# MES3 Methylesterase 3, Arabidopsis thaliana

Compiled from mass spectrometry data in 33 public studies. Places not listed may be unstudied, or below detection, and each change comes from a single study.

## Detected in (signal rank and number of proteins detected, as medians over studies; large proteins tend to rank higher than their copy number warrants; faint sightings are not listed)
* leaf epidermis  rank 1100 of 3700 (1 study)
* leaf epidermis (Arabidopsis thaliana with Fusarium graminearum)  rank 1300 of 3600 (1 study)
* root  rank 1800 of 5700 (6 studies, 1000 to 2700)
* rosette  rank 1600 of 4000 (2 studies, 1600 to 1700)
* seed  rank 2300 of 7800 (1 study)
* seedling  rank 2000 of 5000 (11 studies, middle half 1700 to 2400)
* leaf  rank 1500 of 2800 (5 studies, 780 to 1900)
* shoot  rank 2200 of 5200 (4 studies, 1700 to 2800)
* whole plant  rank 2600 of 4600 (5 studies, 1800 to 4300)

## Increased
* 20 mM H2O2 (30 min) vs water control — rosettes of three-week-old Arabidopsis thaliana Col-0 plants — 2.1× (n=5)
* 24 h white light vs 0 h (etiolated) — whole seedlings of Arabidopsis thaliana Col-0 grown 3 days in the dark — 1.6× (n=3)
* 72 h white light vs 0 h (etiolated) — whole seedlings of Arabidopsis thaliana Col-0 grown 3 days in the dark — 2.1× (n=3)
* 96 h white light vs 0 h (etiolated) — whole seedlings of Arabidopsis thaliana Col-0 grown 3 days in the dark — 2.7× (n=3)
* lincomycin vs untreated, in Col-0 — 6-day-old Arabidopsis thaliana Col-0 seedlings — 2.5× (n=3)
* lincomycin vs untreated, in gun1-102 mutant — 6-day-old Arabidopsis thaliana gun1-102 mutant seedlings — 2.6× (n=3)
* nitrogen starvation vs control with nitrogen — Arabidopsis thaliana Col-0 plants — 1.6× (n=4)
* carbon starvation vs control with carbon, in atg5 knockout — Arabidopsis thaliana plants — 2.1× (n=4)
* nitrogen starvation vs control with nitrogen, in atg5 knockout — Arabidopsis thaliana plants — 1.6× (n=4)
* carbon starvation vs control with carbon, in atg7 knockout — Arabidopsis thaliana plants — 1.6× (n=4); this study has 2 more such comparisons

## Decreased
* pNHP1 line vs wild type — leaves of 28-day-old Arabidopsis thaliana plants — 1.8× (n=3)
* pNHP2 line vs wild type — leaves of 28-day-old Arabidopsis thaliana plants — 2.1× (n=3)

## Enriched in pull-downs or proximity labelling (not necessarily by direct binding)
* FLAG-tagged wild-type HSP70-1 pull-down vs untagged control — anti-FLAG pull-downs from roots of Arabidopsis thaliana fei1fei2 seedlings — 2.3× (n=6)